# Homo sapiens SNX15 (Sorting nexin-15) (entries 1 to 162 of 325)

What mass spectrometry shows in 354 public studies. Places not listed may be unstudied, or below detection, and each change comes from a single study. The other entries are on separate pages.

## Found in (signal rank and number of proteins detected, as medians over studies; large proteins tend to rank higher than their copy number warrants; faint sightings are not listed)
- telencephalic organoids  #840 of 5900 (1 study)
- VL-17A cells  #1100 of 6100 (1 study)
- pancreatic duct-like organoids  #880 of 3900 (1 study)
- pancreatic stellate cells  #1200 of 4200 (1 study)
- iPSC-derived midbrain progenitor cells  #1600 of 6700 (1 study)
- blastocyst  #1500 of 5800 (1 study)
- Purkinje cells  #1100 of 3400 (1 study)
- 2-cell embryo  #1600 of 6100 (1 study)
- iPSC-derived dopaminergic neurons  #2000 of 8800 (1 study)
- Merkel cell carcinoma xenograft tumor (Homo sapiens with Mus musculus)  #2700 of 11000 (1 study)
- motor cortex  #1500 of 3000 (1 study)
- stem cell-derived islets  #1900 of 4700 (1 study)
- neurons  #2100 of 5800 (1 study)
- vertebra bone marrow  #2100 of 5400 (1 study)
- breast tumor  #2200 of 5800 (2 studies, 970 to 3400)
- subcutaneous adipose tissue  #2000 of 4800 (2 studies, 1400 to 2600)
- CA1 region of hippocampus  #2200 of 5300 (1 study)
- double-positive cells  #2300 of 5800 (1 study)
- jejunal enterocytes  #2400 of 6200 (1 study)
- cultured adipocytes  #2400 of 6000 (1 study)
- cardiac organoids  #2300 of 5200 (2 studies, 2200 to 2400)
- induced neurons  #2800 of 7600 (3 studies, 2600 to 3200)
- LX-2 cells  #2700 of 7300 (2 studies, 2500 to 3000)
- EBC-1 cells  #2700 of 7100 (1 study)
- osteosarcoma cells  #2800 of 7100 (1 study)
- colon goblet cells  #2700 of 6800 (1 study)
- pelvis bone marrow  #2500 of 5500 (1 study)
- temporal cortex  #2300 of 4800 (2 studies, 2300 to 2400)
- substantia nigra  #2500 of 5200 (1 study)
- hippocampus  #2300 of 4700 (2 studies)
- SK-BR-3 cells  #2600 of 5700 (2 studies, 1600 to 3500)
- JeKo-1 cells  #2600 of 5500 (1 study)
- jejunal mucosa  #2800 of 6400 (1 study)
- monocyte-derived macrophages  #2700 of 5800 (2 studies)
- medulloblastoma tumor  #3200 of 8300 (1 study)
- rectal cancer  #2300 of 4000 (1 study)
- osteoblasts  #3000 of 7100 (1 study)
- peripheral blood mononuclear cells  #2900 of 6300 (3 studies, 2800 to 4200)
- iPSC-derived astrocytes (Homo sapiens with JC polyomavirus)  #3200 of 7600 (1 study)
- MFM223 and MDA-MB-231 cells  #3100 of 6900 (1 study)
- iPSC-derived neurons  #3300 of 8100 (3 studies, 2500 to 5300)
- giant cell tumor of bone cells  #3100 of 7000 (1 study)
- HMy2.C1R cells  #3300 of 7700 (1 study)
- skull bone marrow  #2500 of 4300 (1 study)
- HEK293A cells  #2500 of 4400 (1 study)
- BT-549 cells  #3100 of 7000 (3 studies, 2700 to 4700)
- GAMG cells  #3200 of 7400 (1 study)
- LGG275 astrocytoma cells  #2700 of 5300 (1 study)
- transplanted colon organoids  #2600 of 4700 (1 study)
- BT-474 cells  #2900 of 5800 (4 studies, 2600 to 3300)
- medulloblastoma  #3400 of 7700 (2 studies, 3200 to 3500)
- RPMI-8226 cells  #3000 of 6200 (2 studies, 2700 to 3300)
- DAOY cells  #3000 of 5900 (2 studies, 2500 to 3400)
- MOLM-13 cells  #3100 of 6600 (2 studies, 1800 to 4500)
- AML cells  #3100 of 6600 (1 study)
- T47D cells  #2900 of 5600 (3 studies, 2700 to 3500)
- perirhinal cortex  #2700 of 4900 (1 study)
- H1299 cells  #3400 of 7500 (2 studies, 2400 to 4300)
- cerebral organoids  #3200 of 6800 (2 studies)
- pancreas  #3100 of 6200 (3 studies, 2600 to 3400)
- iPSC-derived midbrain dopaminergic neurons  #3200 of 6800 (2 studies, 2600 to 3900)
- mobilized peripheral blood CD34+ cells  #3600 of 8300 (1 study)
- vertebra  #3000 of 5700 (1 study)
- COR-L24 cells  #3700 of 8500 (1 study)
- SW1463 cells  #3700 of 8600 (1 study)
- SUM159PT cells  #3000 of 5600 (1 study)
- pancreatic cancer cell lines  #2400 of 3500 (1 study)
- OVCAR-8 cells  #3200 of 6300 (2 studies, 2700 to 3700)
- hESC-derived organoids  #3400 of 7200 (1 study)
- K562 cells  #3400 of 6900 (17 studies, middle half 3200 to 4400)
- leukemic stem/progenitor cells  #3600 of 7800 (1 study)
- OECM-1 cells  #3300 of 6700 (1 study)
- cortical organoids  #3000 of 5500 (2 studies, 2600 to 3400)
- neutrophils  #2900 of 5000 (1 study)
- SaOS-2 cells  #3000 of 5400 (2 studies, 2600 to 3400)
- MDA-MB-231-LM2 cells  #3100 of 5600 (1 study)
- lung  #3900 of 8800 (3 studies, 3800 to 3900)
- T-ALL cells  #3600 of 7500 (1 study)
- IMR-90 cells  #3600 of 7500 (1 study)
- MDA-MB-231 cells  #3300 of 6400 (11 studies, middle half 3200 to 4100)
- 1321N1 cells  #4300 of 11000 (1 study)
- Caco-2 cells  #3200 of 6000 (2 studies, 2700 to 3800)
- A375 cells  #3600 of 7400 (2 studies, 3100 to 4100)
- LPS141 cells  #3400 of 6600 (1 study)
- lymphoma cell lines  #4000 of 9100 (1 study)
- HepG2 cells  #3800 of 8000 (8 studies, middle half 3600 to 4600)
- pericytes (Homo sapiens with Severe acute respiratory syndrome coronavirus 2)  #3400 of 6500 (1 study)
- blood neutrophils  #3000 of 5000 (1 study)
- trophectoderm-like cells  #4000 of 8600 (1 study)
- brain microvascular endothelial cells  #3000 of 4900 (1 study)
- PC-3 cells  #3700 of 7500 (5 studies, 2500 to 5100)
- pluripotent stem cell-derived neurons  #2700 of 4100 (1 study)
- U2OS cells  #3600 of 7000 (10 studies, middle half 2900 to 4100)
- entorhinal cortex  #3000 of 4800 (1 study)
- A549-ACE2 cells (Homo sapiens with Severe acute respiratory syndrome coronavirus 2)  #3400 of 6300 (1 study)
- synovial fibroblasts  #2700 of 4100 (2 studies, 1400 to 4100)
- kidney tubules  #3000 of 5000 (1 study)
- skull  #3100 of 5100 (1 study)
- colon organoids  #3800 of 7500 (1 study)
- T cells  #3200 of 5300 (2 studies, 3000 to 3300)
- colon  #3000 of 4800 (3 studies, 2300 to 4700)
- bone marrow mesenchymal stem cells  #3700 of 7100 (1 study)
- cerebral cortex  #3200 of 5500 (1 study)
- Caco-2 cells (Homo sapiens with Severe acute respiratory syndrome coronavirus 2)  #3200 of 5200 (1 study)
- A549-ACE2 cells  #3500 of 6300 (1 study)
- neural progenitor cells  #3600 of 6500 (2 studies, 2500 to 4700)
- TT cells  #4000 of 8100 (1 study)
- U251 cells  #3600 of 6600 (2 studies, 3600 to 3700)
- esophagus  #3400 of 5900 (2 studies, 2900 to 4000)
- AC16 cells (Homo sapiens with Severe acute respiratory syndrome coronavirus 2)  #3000 of 4400 (1 study)
- SW480 cells  #3900 of 7400 (6 studies, 1600 to 4200)
- dermal fibroblasts  #3800 of 7100 (2 studies, 3100 to 4500)
- CaOV3 cells  #3200 of 5000 (1 study)
- CD34+ hematopoietic stem/progenitor cells  #3800 of 7000 (1 study)
- prefrontal cortex  #4200 of 8500 (1 study)
- Ramos cells  #3700 of 6700 (2 studies, 3600 to 3800)
- A549 cells  #4000 of 7700 (12 studies, middle half 3700 to 4800)
- head and neck squamous cell carcinoma tumor  #4400 of 9200 (1 study)
- Hs 578T cells  #3400 of 5500 (1 study)
- jejunal enteroids  #3800 of 6700 (1 study)
- MM.1S cells  #3900 of 7000 (3 studies, 3500 to 5000)
- embryonic stem cells  #4400 of 8900 (3 studies, 3700 to 6100)
- SK-OV-3 cells  #3200 of 4800 (1 study)
- bronchoalveolar lavage fluid  #3200 of 4600 (1 study)
- Jurkat cells  #4000 of 7500 (8 studies, middle half 3500 to 4600)
- PANC-1 cells  #4000 of 7200 (4 studies, 2900 to 5200)
- dentate gyrus  #3300 of 4900 (1 study)
- HCT116 cells  #3700 of 6300 (3 studies, 2500 to 6900)
- bronchial epithelial cells (Homo sapiens with Severe acute respiratory syndrome coronavirus 2)  #3400 of 5400 (1 study)
- VCaP cells  #3700 of 6300 (2 studies, 3000 to 4400)
- pericytes (Homo sapiens with Human immunodeficiency virus 1 with Severe acute respiratory syndrome coronavirus 2)  #3800 of 6500 (1 study)
- pleura  #3500 of 5500 (1 study)
- colorectal tumor  #4700 of 10000 (1 study)
- lentoid bodies  #4400 of 8700 (1 study)
- 22Rv1 cells  #3700 of 6100 (2 studies, 2800 to 4600)
- NCI-H1975 cells  #4200 of 7900 (1 study)
- NCI-H2030 cells  #3800 of 6200 (1 study)
- Ewing sarcoma cells  #4100 of 7300 (1 study)
- LS1034 cells  #4200 of 7900 (1 study)
- KBM-7 cells  #4200 of 7500 (1 study)
- ovarian tumor  #4300 of 8100 (2 studies, 3900 to 4800)
- KM12C cells  #4000 of 6800 (1 study)
- skin fibroblasts  #4100 of 7300 (2 studies, 2700 to 5500)
- pancreatic islets  #3700 of 5800 (2 studies, 3200 to 4100)
- luminal progenitor cells  #3700 of 5800 (1 study)
- liver sinusoidal endothelial cells  #4000 of 6800 (1 study)
- HaCaT cells  #4600 of 9000 (2 studies, 4100 to 5200)
- 1BR3-hTERT cells  #4200 of 7400 (1 study)
- HEK293T cells  #4100 of 7100 (17 studies, middle half 3100 to 4500)
- pericytes  #4000 of 6500 (1 study)
- brain organoids (Homo sapiens with Oropouche virus)  #3600 of 5200 (1 study)
- bronchial epithelial cells  #3600 of 5500 (1 study)
- A549-hACE2 cells (Homo sapiens with Severe acute respiratory syndrome coronavirus 2)  #4100 of 6700 (1 study)
- A549-hACE2 cells  #4100 of 6700 (1 study)
- exocrine pancreas  #4100 of 6700 (1 study)
- MAST109 cells  #4600 of 8700 (1 study)
- choroid plexus organoids  #4000 of 6300 (1 study)
- Hep3B2.1-7 cells  #4000 of 6600 (1 study)
- PSN1 cells  #4700 of 8900 (1 study)
- neural stem cells  #4600 of 8400 (2 studies, 4500 to 4600)
- LS180 cells  #5200 of 11000 (1 study)
- UT-7 cells  #3800 of 5900 (1 study)